== Embryonic versus adult male mouse cerebrospinal fluid: polar metabolites in fresh samples ==

Fresh cerebrospinal fluid pooled from litters of CD-1 embryos at embryonic day 14.5 was compared with fresh cisterna magna CSF from adult male mice. Polar metabolites were measured with a targeted HILIC LC-MS panel covering central carbon metabolism.

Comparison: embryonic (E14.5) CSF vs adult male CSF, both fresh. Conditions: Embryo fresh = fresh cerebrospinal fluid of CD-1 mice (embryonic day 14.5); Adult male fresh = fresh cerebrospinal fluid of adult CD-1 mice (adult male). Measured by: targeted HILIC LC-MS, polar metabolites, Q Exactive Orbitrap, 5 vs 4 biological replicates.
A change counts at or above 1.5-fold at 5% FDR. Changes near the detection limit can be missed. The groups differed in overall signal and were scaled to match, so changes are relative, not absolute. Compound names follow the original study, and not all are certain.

Of 96 compounds compared, 23 were higher and 17 lower in “Embryo fresh” than in “Adult male fresh”.

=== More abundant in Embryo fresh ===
Kynurenine: 24x, 5/5 agree; CAR 4:0: 18x, 5/5 agree; Homocitrulline: 14x, 5/5 agree; gamma-Glutamylalanine: 13x, 5/5 agree; CAR 3:0: 13x, 5/5 agree; CMP: 12x, 5/5 agree; CAR 2:0: 11x, 5/5 agree; Pipecolic acid: 9.3x, 5/5 agree; Pantothenic acid: 7.5x, 5/5 agree; Pyruvic acid: 7.5x, 5/5 agree; Ureidosuccinic acid: 6.4x, 5/5 agree; Carnitine: 6.4x, 5/5 agree; UMP: 5.4x, 5/5 agree; Cytosine: 2.9x, 4/5 agree; Cystine: 2.8x, 5/5 agree; Biotin: 2.7x, 4/5 agree; 4-Aminobenzoic acid: 2.5x, 5/5 agree; Tryptophan: 2.5x, 5/5 agree; Lysine: 2.5x, 5/5 agree; Cytidine: 2.3x, 4/5 agree; S-Adenosylmethionine: 1.8x, 4/5 agree; Methionine: 1.6x, 5/5 agree.

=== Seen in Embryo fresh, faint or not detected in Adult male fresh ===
Dimethylglycine: 5/5 replicates.

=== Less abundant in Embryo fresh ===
N-Acetylglutamine: 35x, 5/5 agree; Phosphocreatine: 13x, 5/5 agree; Argininosuccinic acid: 11x, 5/5 agree; Nicotinamide: 9.6x, 5/5 agree; Glutamine: 8.1x, 5/5 agree; Mevalonic acid: 8x, 5/5 agree; Glucose 6-phosphate: 4.7x, 5/5 agree; Glycerol 3-phosphate: 4.6x, 5/5 agree; myo-Inositol: 4.1x, 5/5 agree; N-Formylmethionine: 3.8x, 5/5 agree; Glutathione disulfide: 3.1x, 5/5 agree; 3-Ureidopropionic acid: 2.5x, 5/5 agree; Creatine: 2.4x, 5/5 agree; 3-Hydroxybutyric acid: 2.4x, 5/5 agree; 3-Hydroxyisobutyric acid: 2.3x, 5/5 agree; N-alpha-Acetyllysine: 2.2x, 5/5 agree; Phosphoethanolamine: 1.9x, 5/5 agree.

Kynurenine shows the largest rise in embryonic CSF, alongside carnitine, short-chain acylcarnitines, pipecolic acid and pantothenic acid. Adult male CSF is richer in N-acetylglutamine, phosphocreatine, argininosuccinic acid, nicotinamide and glutamine. The embryonic samples are litter pools of mixed sex.